A0A131Y250 – Triosephosphate isomerase in Ixodes ricinus

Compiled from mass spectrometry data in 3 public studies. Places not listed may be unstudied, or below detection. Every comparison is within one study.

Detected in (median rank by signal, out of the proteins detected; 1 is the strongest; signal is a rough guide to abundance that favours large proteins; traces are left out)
midgut — #280 of 820 (3 studies, 260 to 290)

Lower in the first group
3 days of feeding vs unfed, in midgut of adult female Ixodes ricinus ticks: 2.1-fold (n=3)
6 days after detachment vs unfed, in midgut of adult female Ixodes ricinus ticks: 3.4-fold (n=3)
11 days after detachment vs unfed, in midgut of adult female Ixodes ricinus ticks: 2.8-fold (n=3)